Protein content of extracellular vesicles from boar seminal plasma (1 to 410 of 1230)

Extracellular vesicles were enriched from the seminal plasma of domestic boars, using diluted semen doses prepared for artificial insemination. The boars included both high-fertility and reduced-fertility males, and here they are considered together. Seminal extracellular vesicles carry proteins from the male accessory sex glands and the epididymis that interact with sperm and the female tract.

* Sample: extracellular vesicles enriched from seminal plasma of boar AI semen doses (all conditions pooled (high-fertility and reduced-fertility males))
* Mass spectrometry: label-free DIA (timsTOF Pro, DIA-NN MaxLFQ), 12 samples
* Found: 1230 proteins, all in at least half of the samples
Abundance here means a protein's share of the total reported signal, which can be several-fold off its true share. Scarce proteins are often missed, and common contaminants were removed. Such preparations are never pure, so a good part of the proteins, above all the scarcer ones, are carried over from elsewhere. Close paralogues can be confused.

Rank	Gene or accession	Protein name	Amount (%)	Found in
1	A0A8D1PUU3	Jacalin-type lectin domain-containing protein	8.3	12/12
2	PSP-II	Porcine seminal protein II	5.2	12/12
3	APOA1		4.9	12/12
4	P26776	Carbohydrate-binding protein AWN	4.8	12/12
5	BASP1	Brain abundant membrane attached signal protein 1	4	12/12
6	FCGBP	Fc gamma binding protein	3.9	12/12
7	CALM3		3.3	12/12
8	PSP-I	Major seminal plasma glycoprotein PSP-I	2.7	12/12
9	SERPINA1	Alpha-1-antitrypsin	2.6	12/12
10	A0A480EDT0	Nucleobindin-2 isoform X3	2.5	12/12
11	P24020	Carbohydrate-binding protein AQN-3	2.5	12/12
12	FN1	Fibronectin	2.3	12/12
13	P80964	Seminal plasma protein pB1	2.2	12/12
14	LOC396905	Acrosin inhibitor	2.1	12/12
15	CALU		2	12/12
16	A0A4X1SXN8	Globin domain-containing protein	2	12/12
17	ALB	Albumin	1.9	12/12
18	ACTB	Actin, cytoplasmic 1	1.7	12/12
19	NUCB1		1.5	12/12
20	HBA	Hemoglobin subunit alpha	1.4	12/12
21	MSMB	Beta-microseminoprotein	1.3	12/12
22	P04246	Hemoglobin subunit theta	1.2	12/12
23	LOC100523213	Ig-like domain-containing protein	1.1	12/12
24	A0A480JDD3	Pancreatic secretory granule membrane major glycoprotein GP2 isoform 2	1	12/12
25	IGHG	IgG heavy chain	1	12/12
26	A0A287AK40	NUCB1-like N-terminal domain-containing protein	0.99	12/12
27	EZR	Ezrin	0.97	12/12
28	A0A8D0NI87	Apolipoprotein E	0.95	12/12
29	A0A480RHT1	Complement C3	0.9	12/12
30	A0A480N6D4	Reticulocalbin-1	0.75	12/12
31	SPMI	Seminal plasma sperm motility inhibitor	0.63	12/12
32	P35496	Major seminal plasma glycoprotein PSP-II	0.62	12/12
33	ACTBL2	Actin beta like 2	0.59	11/12
34	P26322	Carbohydrate-binding protein AQN-1	0.49	12/12
35	NHERF1	Na(+)/H(+) exchange regulatory cofactor NHE-RF	0.45	12/12
36	ELSPBP1	Epididymal sperm-binding protein 1	0.39	12/12
37	A0A480IS07	Thrombospondin-1	0.38	12/12
38	A0A4X1SSQ4	Fibrinogen alpha chain	0.36	12/12
39	EIF5		0.36	12/12
40	A0A480QJD7	Mucin-1	0.35	12/12
41	A0A286ZQQ8	Uncharacterized protein	0.34	11/12
42	ITIH4	Inter-alpha-trypsin inhibitor heavy chain 4	0.32	12/12
43	CD59	CD59 glycoprotein	0.31	12/12
44	A0A480TMT6	Fibrinogen beta chain	0.3	12/12
45	A0A4X1WD26	IF rod domain-containing protein	0.29	12/12
46	GNB2	G protein subunit beta 2	0.28	12/12
47	A0A480I1J1	Complement C4-A	0.28	12/12
48	LCP1		0.24	12/12
49	PEBP1	Phosphatidylethanolamine-binding protein 1	0.23	12/12
50	B3GNT3	Hexosyltransferase	0.22	12/12
51	I3VKE6	Ceruloplasmin	0.22	12/12
52	PLS3	Plastin-3	0.21	12/12
53	GOLM2	Protein GOLM2	0.21	12/12
54	A0A287AP28	Ig-like domain-containing protein	0.21	12/12
55	LTF	Lactotransferrin	0.2	12/12
56	HEXB	Beta-hexosaminidase	0.2	12/12
57	S100A6	Protein S100-A6	0.2	12/12
58	A0A8D1ZEX6	Ubiquitin-like domain-containing protein	0.2	12/12
59	A0A8D1NSF0	Ig-like domain-containing protein	0.2	12/12
60	A0A480HD67	Plasma protease C1 inhibitor	0.2	12/12
61	ITIH2	Inter-alpha-trypsin inhibitor heavy chain H2	0.2	12/12
62	GOLIM4	Golgi integral membrane protein 4	0.19	12/12
63	SLC26A3	Solute carrier family 26 member 3	0.19	12/12
64	DBI	Acyl-CoA-binding protein	0.18	12/12
65	BSG	Basigin	0.17	12/12
66	GGT1	Glutathione hydrolase 1 proenzyme	0.17	12/12
67	ARRDC1	Arrestin domain-containing protein 1	0.17	12/12
68	RAP1A	small monomeric GTPase	0.16	12/12
69	GNB1	Guanine nucleotide binding protein (G protein), beta polypeptide 1	0.16	12/12
70	RAC1	small monomeric GTPase	0.16	12/12
71	ALPL	Alkaline phosphatase	0.15	12/12
72	DPP4	Dipeptidyl peptidase 4	0.15	12/12
73	CFL1	Cofilin-1	0.15	12/12
74	CLIC1	Chloride intracellular channel protein	0.15	12/12
75	PRSS8	Serine protease 8	0.14	12/12
76	GNA13	G protein subunit alpha 13	0.14	12/12
77	GRN	Progranulin	0.14	12/12
78	TPM3	Tropomyosin alpha-4 chain	0.13	12/12
79	A0A480K6G6	Transport and Golgi organization protein 1 homolog	0.13	12/12
80	APOA4	Apolipoprotein A-IV	0.13	12/12
81	GAPDH	Glyceraldehyde-3-phosphate dehydrogenase	0.12	12/12
82	SDF4	45 kDa calcium-binding protein	0.12	12/12
83	SH3BGRL3	SH3 domain-binding glutamic acid-rich-like protein	0.12	12/12
84	SDCBP		0.12	12/12
85	A0A480QIN6	Lipopolysaccharide-binding protein	0.11	12/12
86	C1QB		0.11	12/12
87	A0A8D0PAT0	Ectonucleotide pyrophosphatase/phosphodiesterase family member 3	0.11	12/12
88	GSTA2	Glutathione S-transferase	0.11	12/12
89	GNAQ	Guanine nucleotide-binding protein G(q) subunit alpha	0.11	12/12
90	GLIPR2		0.1	12/12
91	CTSB	Cathepsin B	0.1	12/12
92	RDX		0.1	12/12
93	PARK7		0.1	12/12
94	LOC100510917	Glutathione S-transferase	0.098	12/12
95	SERPINC1	Antithrombin-III	0.097	12/12
96	RHOA		0.097	12/12
97	ALDH1A1	Aldehyde dehydrogenase 1A1	0.096	12/12
98	HP	Haptoglobin	0.094	12/12
99	A0A4X1SQI7		0.091	12/12
100	SLC44A2	Choline transporter-like protein	0.091	12/12
101	F2		0.088	12/12
102	MYO1B		0.088	12/12
103	A0A8D0J5B2		0.085	12/12
104	A0A480LZI7	Putative hydroxypyruvate isomerase	0.085	12/12
105	PROM2	Prominin 2	0.085	12/12
106	ATOX1	Copper transport protein ATOX1	0.084	12/12
107	SERPINE2		0.083	12/12
108	PLS1		0.083	12/12
109	LASP1	LIM and SH3 domain protein 1	0.082	12/12
110	PON1	Paraoxonase	0.082	12/12
111	APP	Amyloid-beta precursor protein	0.081	12/12
112	TSTD1	Thiosulfate sulfurtransferase like domain containing 1	0.079	12/12
113	YWHAZ	14-3-3 protein zeta/delta	0.079	12/12
114	WFDC10AL	WAP four-disulfide core domain protein 10A	0.075	12/12
115	STX3	Syntaxin-3	0.072	12/12
116	FBLN1	Fibulin-1	0.071	12/12
117	SLC16A1	Monocarboxylate transporter 1	0.069	12/12
118	B2ZFN7	Actin	0.068	12/12
119	ALDH9A1	4-trimethylaminobutyraldehyde dehydrogenase	0.067	12/12
120	ENO1	phosphopyruvate hydratase	0.067	12/12
121	GNAS	Guanine nucleotide-binding protein G(s) subunit alpha	0.066	12/12
122	MME		0.066	12/12
123	RAB35	Ras-related protein Rab-35	0.066	12/12
124	A0A4X1UBI8	Mucin-5AC	0.066	12/12
125	NOTCH3	Neurogenic locus notch homolog protein 3	0.066	12/12
126	A0A8D0IGG9		0.066	12/12
127	BDH2	Dehydrogenase/reductase SDR family member 6	0.065	12/12
128	HSPA8	Heat shock protein family A (Hsp70) member 8	0.064	12/12
129	NPC2	NPC intracellular cholesterol transporter 2	0.064	12/12
130	PDCD6IP	Programmed cell death 6-interacting protein	0.062	12/12
131	A0A4X1TFH1	Transmembrane protease serine 2	0.062	12/12
132	SOD1	Superoxide dismutase [Cu-Zn]	0.06	12/12
133	EPS8	Epidermal growth factor receptor kinase substrate 8	0.06	12/12
134	PPIB		0.06	12/12
135	CD82	Tetraspanin	0.06	12/12
136	TXN	Thioredoxin	0.059	12/12
137	JCHAIN	Joining chain of multimeric IgA and IgM	0.059	12/12
138	AKR1B1	Aldo-keto reductase family 1 member B1	0.058	12/12
139	A0A287B626		0.057	12/12
140	CFH	Complement factor H	0.057	12/12
141	GLRX	Glutaredoxin-1	0.056	12/12
142	MSN	Moesin	0.056	12/12
143	RNASE9		0.055	12/12
144	APOB	Apolipoprotein B	0.055	12/12
145	EEF1A1	Elongation factor 1-alpha	0.054	12/12
146	SLC2A5	Solute carrier family 2, facilitated glucose transporter member 5	0.053	12/12
147	ACSL4	long-chain-fatty-acid--CoA ligase	0.053	12/12
148	GSN	Gelsolin	0.053	12/12
149	CD9	CD9 antigen	0.053	12/12
150	ADGRF1		0.052	12/12
151	IGF2	Insulin-like growth factor 2	0.051	12/12
152	CLU	Clusterin	0.051	12/12
153	GNAI2	Guanine nucleotide-binding protein G(i) subunit alpha-2	0.051	12/12
154	RAB14		0.05	12/12
155	PRDX1	Peroxiredoxin-1	0.05	12/12
156	PRDX6	Peroxiredoxin-6	0.049	12/12
157	ANXA2	Annexin A2	0.049	12/12
158	PGM1		0.049	12/12
159	MIF	Macrophage migration inhibitory factor	0.048	12/12
160	FGL1		0.048	12/12
161	FGG		0.048	12/12
162	CTSL	Procathepsin L	0.048	12/12
163	ADA	Adenosine deaminase	0.048	12/12
164	A0A480KBI3	Latent-transforming growth factor beta-binding protein 4	0.047	12/12
165	ARF1		0.047	12/12
166	TIMP2	Metalloproteinase inhibitor 2	0.047	12/12
167	GDI1	Rab GDP dissociation inhibitor	0.047	12/12
168	GIPC2	GIPC PDZ domain containing family member 2	0.046	12/12
169	A0A4X1SG15	Serpin domain-containing protein	0.046	12/12
170	QPCT	Glutaminyl-peptide cyclotransferase	0.046	12/12
171	ZG16B	Zymogen granule protein 16B	0.046	12/12
172	DEFB112	Beta-defensin	0.046	12/12
173	ALDOA	Fructose-bisphosphate aldolase	0.046	12/12
174	A0A4X1V512	Solute carrier family 46 member 2	0.045	12/12
175	A0A8D0SE79	Synaptic vesicle membrane protein VAT-1 homolog	0.045	12/12
176	GOLM1	Golgi membrane protein 1	0.044	12/12
177	PKM	Pyruvate kinase	0.044	12/12
178	CIB1	Calcium and integrin-binding protein 1	0.043	12/12
179	STXBP2	Syntaxin binding protein 2	0.043	12/12
180	GDI2		0.042	12/12
181	CDC42	Cell division control protein 42 homolog	0.042	12/12
182	A0A287AA42	Ig-like domain-containing protein	0.042	12/12
183	F5	Coagulation factor V	0.042	12/12
184	DEFB129		0.042	12/12
185	STX7	Syntaxin-7	0.04	12/12
186	A0A480K9H7	BAR/IMD domain-containing adapter protein 2	0.04	12/12
187	GNA11	Guanine nucleotide-binding protein subunit alpha-11	0.04	12/12
188	B3GNT7	Hexosyltransferase	0.04	12/12
189	PRDX4	thioredoxin-dependent peroxiredoxin	0.039	12/12
190	VIM	Vimentin	0.039	12/12
191	LCN5	Lipocalin/cytosolic fatty-acid binding domain-containing protein	0.039	12/12
192	MFGE8	Milk fat globule EGF and factor V/VIII domain containing	0.039	12/12
193	TAGLN2		0.038	12/12
194	GALNT6	Polypeptide N-acetylgalactosaminyltransferase	0.038	12/12
195	A0A4X1SIX7	G-protein coupled receptors family 3 profile domain-containing protein	0.037	12/12
196	DEFB1		0.037	12/12
197	PRDX5	Peroxiredoxin-5	0.036	12/12
198	LDHA	L-lactate dehydrogenase A chain	0.036	12/12
199	PFN1		0.036	12/12
200	LOC100049687	A disintegrin and metallopeptidase domain 3-like	0.036	12/12
201	A0A4X1VZ10	Insulin-like growth factor-binding protein complex acid labile subunit	0.036	12/12
202	PDZK1IP1		0.036	12/12
203	RNASE10	Inactive ribonuclease-like protein 10	0.036	12/12
204	A0A480XPN3	Serine/threonine-protein kinase LMTK2	0.035	12/12
205	APLP2	Amyloid beta precursor like protein 2	0.035	12/12
206	RALA		0.035	12/12
207	NME2	Nucleoside diphosphate kinase B	0.035	12/12
208	A0A8D0MEY4	Cation-transporting P-type ATPase N-terminal domain-containing protein	0.035	12/12
209	MDH1	Malate dehydrogenase, cytoplasmic	0.035	12/12
210	A0A8D0ZL62	Ig-like domain-containing protein	0.035	12/12
211	GPX6	Glutathione peroxidase	0.035	12/12
212	KRAS	KRAS proto-onco, GTPase	0.034	12/12
213	ADAM3A	ADAM metallopeptidase domain 3A (cyritestin 1)	0.034	12/12
214	STEAP4		0.034	12/12
215	RAB1A	Ras-related protein Rab-1A	0.034	12/12
216	ACRBP	Acrosin-binding protein	0.033	12/12
217	A0A8D0I6F4		0.033	11/12
218	A0A4X1TXD2	BPTI/Kunitz inhibitor domain-containing protein	0.033	12/12
219	PPIA	Peptidyl-prolyl cis-trans isomerase A	0.032	12/12
220	RGN	Regucalcin	0.032	12/12
221	AGT	Angiotensinogen	0.031	12/12
222	HRAS	small monomeric GTPase	0.031	12/12
223	A0A4X1UCE7	Carboxylic ester hydrolase	0.031	12/12
224	A0A480XZU6	Annexin	0.031	12/12
225	CPE	Carboxypeptidase E	0.031	12/12
226	HPRT1	Hypoxanthine-guanine phosphoribosyltransferase	0.031	12/12
227	CAPN5		0.031	12/12
228	RAB5A	Ras-related protein Rab-5A	0.03	12/12
229	TPM1	Tropomyosin alpha-1 chain	0.03	12/12
230	TPI1	Triosephosphate isomerase	0.03	12/12
231	RAB11B	small monomeric GTPase	0.03	12/12
232	LDHB	L-lactate dehydrogenase B chain	0.03	12/12
233	IGFBP3	Insulin-like growth factor-binding protein 3	0.029	12/12
234	A0A480IFL7	Keratin, type I cytoskeletal 19	0.029	12/12
235	H1-3	Histone H2B	0.029	12/12
236	CRYM		0.029	12/12
237	CFD	Complement factor D	0.029	12/12
238	SERPIND1	Heparin cofactor 2	0.029	12/12
239	RBP4	Retinol-binding protein 4	0.028	12/12
240	CDV3	CDV3 homolog	0.028	12/12
241	SLC44A4	Choline transporter-like protein 4	0.028	12/12
242	ACE		0.028	12/12
243	CRYL1	Lambda-crystallin homolog	0.028	12/12
244	MAN2B2	Alpha-mannosidase	0.027	12/12
245	MAL2	Mal, T cell differentiation protein 2	0.027	8/12
246	ANPEP	Aminopeptidase	0.027	12/12
247	PRDX2	Peroxiredoxin-2	0.027	12/12
248	A0A4X1TMB8	Protein tweety homolog	0.027	12/12
249	SLC2A3	Solute carrier family 2, facilitated glucose transporter member 3	0.027	12/12
250	LOC110261265	NTR domain-containing protein	0.027	12/12
251	GNAI3		0.026	12/12
252	TUBA1B	Tubulin alpha-1B chain	0.026	12/12
253	A0A8D1W883	CD44 antigen	0.026	12/12
254	A0A4X1VVR7	Disintegrin and metalloproteinase domain-containing protein 5-like	0.026	12/12
255	CKB	Creatine kinase B-type	0.026	12/12
256	CHMP4B	Charged multivesicular body protein 4B	0.026	12/12
257	A0A480HK41	D-3-phosphoglycerate dehydrogenase	0.026	12/12
258	ADAM2	Disintegrin and metalloproteinase domain-containing protein 2	0.025	12/12
259	SERPINF1	Serpin family F member 1	0.025	12/12
260	PGK1	Phosphoglycerate kinase 1	0.025	12/12
261	A0A480M2Y7	72 kDa type IV collagenase	0.025	12/12
262	RAB7A	Ras-related protein Rab-7a	0.025	12/12
263	LOC100739163	Glutathione S-transferase P	0.024	12/12
264	GSTO1	Glutathione S-transferase omega-1	0.024	12/12
265	P62802	Histone H4	0.024	12/12
266	CTSC	Dipeptidyl peptidase 1	0.024	12/12
267	FAM3C	FAM3 metabolism regulating signaling molecule C	0.023	12/12
268	PRKCSH		0.023	12/12
269	CRYZ	Quinone oxidoreductase	0.023	12/12
270	FUCA1		0.023	12/12
271	GNAI1	Guanine nucleotide-binding protein G(i) subunit alpha-1	0.023	12/12
272	A0A480SMD8	Alpha-2-macroglobulin	0.022	12/12
273	CLEC3B	C-type lectin domain family 3 member B	0.022	12/12
274	A0A480VRF4	Vesicular integral-membrane protein VIP36	0.022	12/12
275	HABP2	Factor VII-activating protease	0.022	12/12
276	NEU1	Sialidase-1	0.022	12/12
277	CRK		0.022	12/12
278	SORD		0.022	12/12
279	CDH1	Cadherin-1	0.022	12/12
280	ARF6	ADP-ribosylation factor 6	0.022	12/12
281	HSP70.2	Heat shock protein 70.2	0.021	12/12
282	SORT1	Sortilin	0.021	12/12
283	A0A8D0ZKN2	Annexin	0.021	12/12
284	GNG10	Guanine nucleotide-binding protein subunit gamma	0.021	12/12
285	ACYP1	Acylphosphatase-1	0.021	12/12
286	C5	Complement C5	0.021	12/12
287	ENPP2	Autotaxin	0.021	12/12
288	MYL6	Myosin light polypeptide 6	0.021	12/12
289	YWHAQ	14-3-3 protein theta	0.021	12/12
290	RHOG		0.021	12/12
291	MUC20	Mucin 20, cell surface associated	0.021	12/12
292	SH3BGRL		0.021	12/12
293	GC	Vitamin D-binding protein	0.02	12/12
294	A0A480IRX8	Tumor susceptibility gene 101 protein	0.02	12/12
295	A0A480V4R2	Integral membrane protein 2	0.02	12/12
296	AKR1A1		0.02	12/12
297	VTN	Vitronectin	0.02	12/12
298	ANXA1	Annexin	0.019	12/12
299	HSPA5	Endoplasmic reticulum chaperone BIP	0.019	12/12
300	GPX5	Epididymal secretory glutathione peroxidase	0.019	12/12
301	GNB4	G protein subunit beta 4	0.019	12/12
302	PLCB1	1-phosphatidylinositol 4,5-bisphosphate phosphodiesterase	0.019	12/12
303	BCAT2		0.019	12/12
304	A0A286ZT94		0.019	12/12
305	IL1RAP	Interleukin-1 receptor accessory protein	0.018	12/12
306	CPN1	Carboxypeptidase N catalytic chain	0.018	12/12
307	GPI	Glucose-6-phosphate isomerase	0.018	12/12
308	FOLR2	Folate receptor 2 (fetal)	0.018	12/12
309	ANXA5		0.018	12/12
310	RHOF	Ras homolog family member F, filopodia associated	0.018	12/12
311	IST1	IST1 homolog	0.018	12/12
312	A0A4X1UAN4	Secretogranin-2	0.018	12/12
313	HGFAC	HGF activator	0.017	12/12
314	RRBP1	Ribosome-binding protein 1	0.017	12/12
315	CTSH	Pro-cathepsin H	0.017	12/12
316	SERINC5	Serine incorporator 5	0.017	12/12
317	A0A8D0RSK3	Annexin	0.017	12/12
318	GNG12	Guanine nucleotide-binding protein subunit gamma	0.017	12/12
319	HSPA13		0.017	12/12
320	IQGAP1	Ras GTPase-activating-like protein IQGAP1	0.017	12/12
321	DSP		0.016	12/12
322	ARHGDIA		0.016	12/12
323	PROS1		0.016	12/12
324	INHCA	Inhibitor of carbonic anhydrase	0.016	12/12
325	CLIC4	Chloride intracellular channel protein	0.016	12/12
326	ADAM10	Disintegrin and metalloproteinase domain-containing protein 10	0.016	12/12
327	CD47	Leukocyte surface antigen CD47	0.016	11/12
328	IL4I1	Amine oxidase	0.016	12/12
329	UBE2D3	Ubiquitin conjugating enzyme E2 D3	0.016	12/12
330	K6-irs1	K6-irs1 keratin	0.016	12/12
331	ANG	Angiogenin	0.016	11/12
332	GGCT	Gamma-glutamylcyclotransferase	0.015	11/12
333	CYSTM1		0.015	12/12
334	ANXA8		0.015	12/12
335	PLBD2	Phospholipase B-like	0.015	12/12
336	A0A480WUZ5	GRB2-associated-binding protein 1	0.015	12/12
337	GNA14		0.015	12/12
338	MASP2	Complement C1s subcomponent	0.015	12/12
339	GLG1	Golgi apparatus protein 1	0.015	12/12
340	A0A8D1BG25	Heat shock protein 90 alpha family class B member 1	0.015	8/12
341	SLC3A1	Amino acid transporter heavy chain SLC3A1	0.015	12/12
342	PDZK1		0.015	12/12
343	CTSD	Cathepsin D	0.015	12/12
344	RAB10	small monomeric GTPase	0.015	12/12
345	VPS28	Vacuolar protein sorting-associated protein 28 homolog	0.015	12/12
346	TPP1		0.015	12/12
347	A0A480MTW4	Prosaposin	0.015	12/12
348	GMDS	GDP-mannose 4,6 dehydratase	0.015	12/12
349	PTPRJ	Receptor-type tyrosine-protein phosphatase eta	0.015	12/12
350	BCHE	Carboxylic ester hydrolase	0.015	12/12
351	RAP2A	Ras-related protein Rap-2a	0.015	12/12
352	H2AJ		0.015	12/12
353	GSTM3	Glutathione S-transferase	0.015	12/12
354	ATP8B1	Phospholipid-transporting ATPase	0.015	12/12
355	VPS4B	vesicle-fusing ATPase	0.015	12/12
356	GALNT4	Polypeptide N-acetylgalactosaminyltransferase	0.015	12/12
357	GAS6	Growth arrest-specific protein 6	0.014	12/12
358	LMAN1	Lectin, mannose-binding, 1	0.014	12/12
359	ALDH7A1	Aldehyde dehydrogenase 7 family member A1	0.014	12/12
360	P4HB	Protein disulfide-isomerase	0.014	12/12
361	VLDLR	Very low-density lipoprotein receptor	0.014	12/12
362	A0A4X1VG52	KIAA1549	0.014	12/12
363	A0A4X1U0V3	N-acetylated-alpha-linked acidic dipeptidase 2	0.014	12/12
364	AK1	Adenylate kinase isoenzyme 1	0.014	12/12
365	LTBP1	Latent-transforming growth factor beta-binding protein 1	0.014	12/12
366	ATP5F1A	ATP synthase F(1) complex subunit alpha, mitochondrial	0.014	12/12
367	EHD4	EH domain containing 4	0.014	12/12
368	YWHAB	Tyrosine 3-monooxygenase/tryptophan 5-monooxygenase activation protein beta	0.014	12/12
369	CAB39	Calcium binding protein 39	0.014	12/12
370	GPX4	Phospholipid hydroperoxide glutathione peroxidase	0.014	12/12
371	CMPK1	UMP-CMP kinase	0.014	12/12
372	PTGDS	Prostaglandin-H2 D-isomerase	0.013	12/12
373	C8G	Complement C8 gamma chain	0.013	12/12
374	SYPL1		0.013	10/12
375	IDH1	Isocitrate dehydrogenase [NADP]	0.013	12/12
376	GANAB	Neutral alpha-glucosidase AB	0.013	12/12
377	GCNT1	Glucosaminyl (N-acetyl) transferase 1, core 2	0.013	12/12
378	A0A4X1TNC5	Mucin 4, cell surface associated	0.013	12/12
379	PLEKHB2	Pleckstrin homology domain containing, family B (Evectins) member 2	0.013	12/12
380	A0A4X1SXQ3	Protein lin-7 homolog	0.013	12/12
381	GLA	Alpha-galactosidase	0.013	12/12
382	FABP5		0.013	12/12
383	ACRV1		0.013	11/12
384	PDZK1	Na(+)/H(+) exchange regulatory cofactor NHE-RF3	0.013	12/12
385	A0A480UPH3	Actin, cytoplasmic 2	0.013	12/12
386	S100A14		0.013	10/12
387	TEX101	Testis expressed 101	0.013	12/12
388	LOC100738836		0.013	12/12
389	VPS37B		0.013	12/12
390	A0A286ZNH2	Glutathione S-transferase	0.013	12/12
391	A0A480PSQ0	S-adenosylhomocysteine hydrolase-like protein 1 isoform a	0.013	12/12
392	EDIL3		0.012	12/12
393	SLC38A10		0.012	12/12
394	MVB12A	Multivesicular body subunit 12A	0.012	12/12
395	GPD1L		0.012	12/12
396	NOTCH2	Neurogenic locus notch homolog protein 2	0.012	12/12
397	CUTA	Protein CutA	0.012	9/12
398	ATP1A1	Sodium/potassium-transporting ATPase subunit alpha	0.012	12/12
399	TOLLIP	Toll-interacting protein	0.012	12/12
400	PACSIN3	Protein kinase C and casein kinase substrate in neurons 3	0.012	12/12
401	DNASE1L1	Deoxyribonuclease-1-like 1	0.012	12/12
402	KRT8	Keratin, type II cytoskeletal 8	0.012	12/12
403	EGF	Pro-epidermal growth factor	0.012	12/12
404	PACSIN2	Protein kinase C and casein kinase substrate in neurons protein 2	0.012	12/12
405	CORO1B	Coronin	0.012	12/12
406	MYO3B		0.012	12/12
407	PSMD5		0.012	9/12
408	CLIC3	Chloride intracellular channel protein 3	0.012	12/12
409	PLCB4	1-phosphatidylinositol 4,5-bisphosphate phosphodiesterase	0.012	12/12
410	PDAP1	PDGFA associated protein 1	0.012	12/12

The most abundant proteins include the porcine spermadhesins (AWN, AQN-1, AQN-3, PSP-I and PSP-II), which are the major secreted proteins of boar seminal plasma and bind the sperm surface. Membrane- and cortex-associated proteins typical of vesicles, such as BASP1, ezrin, NHERF1 and CD59, rank alongside them. Hemoglobin chains, albumin, fibrinogen and complement components also appear, so the vesicle preparation carries some soluble plasma and blood-derived protein.